**RHTO_06020 (Class II aldolase/adducin domain containing protein), Rhodotorula toruloides**

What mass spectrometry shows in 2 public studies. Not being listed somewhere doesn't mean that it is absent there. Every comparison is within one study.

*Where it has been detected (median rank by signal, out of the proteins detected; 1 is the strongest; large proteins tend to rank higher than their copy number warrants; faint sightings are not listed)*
- cultured cells — no. 1300 of 2600 (2 studies, 1200 to 1400)

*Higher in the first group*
- Rhodotorula toruloides cells grown on xylose in batch bioreactors | 120 h stationary phase vs 48 h exponential phase | 4.5-fold (n=3)
- Rhodotorula toruloides cells grown on xylose in batch bioreactors | 168 h late stationary phase vs 48 h exponential phase | 4.1-fold (n=3)

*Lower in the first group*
- Rhodotorula toruloides cells grown on xylose in batch bioreactors | adapted strain with 20 mmol/L H2O2 (171 h) vs parental strain without H2O2 (168 h), both in late stationary phase | 3.1-fold (n=3)